Bacillus subtilis yqaE – Uncharacterized HTH-type transcriptional regulator YqaE

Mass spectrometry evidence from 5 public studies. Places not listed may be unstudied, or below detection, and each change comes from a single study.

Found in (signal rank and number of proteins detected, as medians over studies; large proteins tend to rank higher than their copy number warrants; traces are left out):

spores and germinating cells — #740 of 1500 (1 study)
cultured cells — #970 of 2000 (2 studies, 940 to 1000)
pellicle biofilm — #1400 of 2500 (1 study)

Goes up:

Bacillus subtilis cultures grown in LB medium at 37 °C; 60 min at 54 °C vs before heat shock, wild type: 3.1x (n=3)

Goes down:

Bacillus subtilis PY79 wild-type cells; 3% ethanol (60 min) vs untreated: quantified only in WT untreated (n=3)